## Saccharomyces cerevisiae ASK10 – Activator of SKN7 protein 10 [P48361]

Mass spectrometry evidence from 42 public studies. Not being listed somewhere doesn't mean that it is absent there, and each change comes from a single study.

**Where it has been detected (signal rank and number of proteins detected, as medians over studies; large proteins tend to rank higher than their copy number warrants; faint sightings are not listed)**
- cultured cells; no. 2000 of 3700 (31 studies, middle half 1500 to 2300)
- meiotic cells; no. 1800 of 2600 (1 study)

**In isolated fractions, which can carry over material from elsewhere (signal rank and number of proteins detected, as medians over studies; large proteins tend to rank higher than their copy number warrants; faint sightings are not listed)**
- cultured cells, chromatin; no. 420 of 4300 (2 studies, 390 to 450)
- cultured cells, insoluble fraction; no. 340 of 2800 (1 study)
- cultured cells, 24,000 g pellet; no. 600 of 3400 (1 study)
- cultured cells, 78,000 g pellet; no. 670 of 2800 (1 study)
- cultured cells, 12,000 g pellet; no. 790 of 3600 (1 study)
- cultured cells, soluble fraction; no. 680 of 2700 (1 study)

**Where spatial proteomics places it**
- cytosol; yeast cells

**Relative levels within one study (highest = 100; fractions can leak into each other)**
- fractions of cultured cells: 24,000 g pellet 100, 12,000 g pellet 87, 78,000 g pellet 73, 6,000 g pellet 51, down to cytosol 1

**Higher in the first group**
- tunicamycin (4 h) vs untreated — wild-type Saccharomyces cerevisiae cells grown in SCD medium — 2-fold (n=4)
- tunicamycin (4 h) vs untreated, in rpn4 deletion cells — wild-type Saccharomyces cerevisiae cells grown in SCD medium — 1.6-fold (n=4)
- 2 h recovery vs YPE growth, wild type — Saccharomyces cerevisiae cells — 1.6-fold (n=3)
- 8 mM DTT (2 h) vs untreated — whole-cell homogenate of Saccharomyces cerevisiae (strain SSY122) cells grown in SCD medium — 2.5-fold (n=3)
- 2 ug/ml tunicamycin (3 h) vs untreated — whole-cell homogenate of Saccharomyces cerevisiae (strain SSY122) cells grown in SCD medium — 3.1-fold (n=3)
- 37 °C vs 23 °C in wild type — mitochondria isolated from Saccharomyces cerevisiae YPH499 cells — 1.6-fold (n=4)

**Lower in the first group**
- Zeocin vs untreated, in wild-type cells — chromatin fraction of alpha-factor G1-arrested Saccharomyces cerevisiae cells — 1.5-fold (n=3)
- Hsf1 depletion with Msn2/Msn4 deletion vs wild type, at 37 °C for 60 min — Saccharomyces cerevisiae cells — 1.7-fold (n=3)
- desiccated and rehydrated soluble fraction vs total lysate — clarified lysate of Saccharomyces cerevisiae BY4742 cells from log-phase culture — 1.8-fold (n=3)
- oleate vs glucose as carbon source — whole cells of Saccharomyces cerevisiae strain BY4741 — 3.4-fold (n=4)

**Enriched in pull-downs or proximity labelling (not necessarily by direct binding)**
- HA-PUB1 WT pull-down vs background control pull-down — anti-HA pull-downs from Saccharomyces cerevisiae cell lysates — 3.9-fold (n=5)
- eGFP-Atg8 pull-down (wild-type Ede1) vs untagged control — anti-GFP pull-downs from rapamycin-treated Saccharomyces cerevisiae cells — 3.5-fold (n=4)
- GFP-Psf2 pull-down vs untagged control, S phase — anti-GFP pull-downs from Saccharomyces cerevisiae cells — 2.2-fold (n=3)
- GFP-Atg11 pull-down vs GFP alone — anti-GFP pull-downs from phosphate-starved Saccharomyces cerevisiae cells — 2.4-fold (n=4)

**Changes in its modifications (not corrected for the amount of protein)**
- S1021 phosphorylation (P48361): nitrogen starvation vs exponential growth, wild type — Saccharomyces cerevisiae wild-type cells grown in synthetic dextrose complete medium — 1.8-fold higher (n=6)
- S1045 phosphorylation (P48361): 8 days of starvation vs exponential growth, both untreated — Saccharomyces cerevisiae cells grown in SD medium — 1.8-fold lower (n=3)
- S1045 phosphorylation (P48361): nitrogen starvation vs exponential growth, wild type — Saccharomyces cerevisiae wild-type cells grown in synthetic dextrose complete medium — 1.8-fold lower (n=6)
- S1045 phosphorylation (P48361): starvation vs exponential growth — Saccharomyces cerevisiae BY4741 cells — 3.5-fold higher (n=2)
- S1095 phosphorylation (P48361): starvation vs exponential growth — Saccharomyces cerevisiae BY4741 cells — 2-fold higher (n=2)
- S31 phosphorylation (P48361): starvation vs exponential growth — Saccharomyces cerevisiae BY4741 cells — 2.8-fold lower (n=2)
- S344 phosphorylation (P48361): rim15 deletion vs wild type, both treated with rapamycin for 1 h — Saccharomyces cerevisiae cells grown in synthetic dextrose complete medium — 2-fold higher (n=3)
- S344 phosphorylation (P48361): 8 days of starvation vs exponential growth, both untreated — Saccharomyces cerevisiae cells grown in SD medium — 4-fold higher (n=3)
- S539 phosphorylation (P48361): nitrogen starvation vs exponential growth, wild type — Saccharomyces cerevisiae wild-type cells grown in synthetic dextrose complete medium — 3.4-fold lower (n=6)
- S627 phosphorylation (P48361): PKA inhibitor vs untreated, in exponential growth — Saccharomyces cerevisiae cells grown in SD medium — 3.5-fold higher (n=3)
- S627 phosphorylation (P48361): 8 days of starvation vs exponential growth, both untreated — Saccharomyces cerevisiae cells grown in SD medium — 8.6-fold higher (n=3)
- S627 phosphorylation (P48361): nitrogen starvation vs exponential growth, wild type — Saccharomyces cerevisiae wild-type cells grown in synthetic dextrose complete medium — 3-fold lower (n=6)
- S634 phosphorylation (P48361): nitrogen starvation vs exponential growth, wild type — Saccharomyces cerevisiae wild-type cells grown in synthetic dextrose complete medium — 2-fold lower (n=6)
- S635 phosphorylation (P48361): nitrogen starvation vs exponential growth, wild type — Saccharomyces cerevisiae wild-type cells grown in synthetic dextrose complete medium — 3.8-fold lower (n=6)
- S638 phosphorylation (P48361): 8 days of starvation vs exponential growth, both untreated — Saccharomyces cerevisiae cells grown in SD medium — 3.4-fold lower (n=3)
- S793 phosphorylation (P48361): starvation vs exponential growth — Saccharomyces cerevisiae BY4741 cells — 17-fold higher (n=2)
- S804 phosphorylation (P48361): starvation vs exponential growth — Saccharomyces cerevisiae BY4741 cells — 4.4-fold lower (n=2)
- S944 phosphorylation (P48361): 8 days of starvation vs exponential growth, both untreated — Saccharomyces cerevisiae cells grown in SD medium — quantified only in day 8 untreated (n=3)
- S944 phosphorylation (P48361): heat shock vs exponential growth, both untreated — Saccharomyces cerevisiae cells grown in SD medium — quantified only in heat shock untreated (n=3)
- S947 phosphorylation (P48361): nitrogen starvation vs exponential growth, wild type — Saccharomyces cerevisiae wild-type cells grown in synthetic dextrose complete medium — 1.5-fold lower (n=6)
- S948 phosphorylation (P48361): heat shock vs exponential growth, both untreated — Saccharomyces cerevisiae cells grown in SD medium — 2.5-fold lower (n=3)
- S969 phosphorylation (P48361): rapamycin for 1 h vs untreated, in npr1 deletion cells — Saccharomyces cerevisiae cells grown in synthetic dextrose complete medium — 1.8-fold lower (n=3)
- S973 phosphorylation (P48361): 8 days of starvation vs exponential growth, both untreated — Saccharomyces cerevisiae cells grown in SD medium — 2.5-fold higher (n=3)
- S973 phosphorylation (P48361): starvation vs exponential growth — Saccharomyces cerevisiae BY4741 cells — 11-fold lower (n=2)
- S974 phosphorylation (P48361): rapamycin for 1 h vs untreated, in npr1 deletion cells — Saccharomyces cerevisiae cells grown in synthetic dextrose complete medium — 1.6-fold lower (n=3)
- S974 phosphorylation (P48361): nitrogen starvation vs exponential growth, wild type — Saccharomyces cerevisiae wild-type cells grown in synthetic dextrose complete medium — 5.1-fold lower (n=6)
- S985 phosphorylation (P48361): 8 days of starvation vs exponential growth, both untreated — Saccharomyces cerevisiae cells grown in SD medium — 8-fold lower (n=3)
- S985 phosphorylation (P48361): heat shock vs exponential growth, both untreated — Saccharomyces cerevisiae cells grown in SD medium — 2-fold lower (n=3)
- S985 phosphorylation (P48361): starvation vs exponential growth — Saccharomyces cerevisiae BY4741 cells — 4.4-fold lower (n=2)
- T1017 phosphorylation (P48361): nitrogen starvation vs exponential growth, wild type — Saccharomyces cerevisiae wild-type cells grown in synthetic dextrose complete medium — 2.1-fold lower (n=6)
- T808 phosphorylation (P48361): starvation vs exponential growth — Saccharomyces cerevisiae BY4741 cells — 4.6-fold lower (n=2)